Bos taurus IGF2R – Cation-independent mannose-6-phosphate receptor

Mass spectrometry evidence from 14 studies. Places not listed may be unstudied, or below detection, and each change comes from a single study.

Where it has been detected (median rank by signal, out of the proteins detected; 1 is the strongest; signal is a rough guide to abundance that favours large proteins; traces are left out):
testis; rank 280 of 4400 (1 study)
corpus luteum; rank 240 of 1700 (1 study)
blood serum; rank 120 of 400 (1 study)
kidney; rank 740 of 5200 (1 study)
granulosa cells; rank 840 of 4100 (1 study)
MDBK cells; rank 850 of 3100 (1 study)
arcuate nucleus; rank 1000 of 4300 (1 study)
cumulus cells; rank 760 of 2100 (1 study)
myoblasts; rank 1200 of 4800 (1 study)
MDBK cells (Bos taurus with Caprine alphaherpesvirus 1); rank 980 of 3100 (1 study)
anterior pituitary; rank 1400 of 3800 (1 study)
endometrial epithelial cells; rank 1000 of 1700 (1 study)
rumen epithelium; rank 1500 of 3000 (1 study)

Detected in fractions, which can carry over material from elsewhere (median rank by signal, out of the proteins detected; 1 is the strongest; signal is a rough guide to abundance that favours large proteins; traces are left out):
fetal bovine serum, small extracellular vesicles; rank 21 of 800 (1 study)
BL20 cells, extracellular vesicles (Bos taurus with Theileria annulata); rank 54 of 810 (1 study)

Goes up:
conventional differentiation medium vs undifferentiated myoblasts in myoblast medium, in primary bovine myoblast lines derived from skeletal muscle and expanded in culture: 1.4× (n=2)

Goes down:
heat inactivation after EV depletion vs no heat inactivation, in small extracellular vesicles isolated by ultracentrifugation from foetal bovine serum: 2.6× (n=3)
heat inactivation after EV depletion vs heat inactivation before EV depletion, in small extracellular vesicles isolated by ultracentrifugation from foetal bovine serum: 2.3× (n=3)